Title: Tc00.1047053506957.110, SNF-7-like protein, putative, Trypanosoma cruzi

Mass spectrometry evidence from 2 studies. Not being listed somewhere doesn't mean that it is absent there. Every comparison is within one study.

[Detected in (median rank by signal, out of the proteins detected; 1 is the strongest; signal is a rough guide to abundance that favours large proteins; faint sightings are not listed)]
- cultured cells (Trypanosoma cruzi with Rattus norvegicus) | rank 960 of 3100 (1 study)
- amastigotes | rank 1700 of 4700 (1 study)
- trypomastigotes | rank 1500 of 3400 (1 study)
- cultured cells | rank 1600 of 3200 (1 study)
- epimastigotes | rank 4600 of 7500 (1 study)

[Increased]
- amastigotes vs epimastigotes, in Trypanosoma cruzi Sylvio X10 amastigotes purified from infected H9-C2 cardiomyocyte cultures vs Trypanosoma cruzi Sylvio X10 epimastigotes from axenic culture: 2.1-fold (n=4)